== Oryza sativa Os01g0528800 – Os01g0528800 protein ==

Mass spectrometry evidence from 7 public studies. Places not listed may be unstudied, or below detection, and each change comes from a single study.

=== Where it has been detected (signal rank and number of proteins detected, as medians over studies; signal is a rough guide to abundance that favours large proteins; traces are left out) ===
- seedling: #560 of 4200 (1 study)
- cultured cells: #450 of 1900 (1 study)
- leaf: #970 of 7700 (4 studies, 780 to 1200)
- shoot: #1200 of 4300 (1 study)
- seed: #1400 of 6000 (1 study)
- shoot (Oryza sativa with Rhizoctonia solani): #1300 of 4300 (1 study)

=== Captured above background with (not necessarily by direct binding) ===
- pull-downs from native extracts of 2-week-old rice seedlings; pull-down from GPX1-overexpressing line vs wild type: 3.6x (n=3)